A0A0D3B114 (Alpha-mannosidase), Brassica oleracea

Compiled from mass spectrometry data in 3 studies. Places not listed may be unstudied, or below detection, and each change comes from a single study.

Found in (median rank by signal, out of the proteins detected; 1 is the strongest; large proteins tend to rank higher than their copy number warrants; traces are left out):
fermented cabbage (microbial community with Brassica oleracea)	no. 330 of 1000 (1 study)
leaf	no. 800 of 5200 (1 study)

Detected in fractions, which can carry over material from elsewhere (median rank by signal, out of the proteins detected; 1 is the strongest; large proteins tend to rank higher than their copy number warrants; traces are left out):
oral secretion, regurgitant (Pieris brassicae with Brassica oleracea)	no. 140 of 480 (1 study)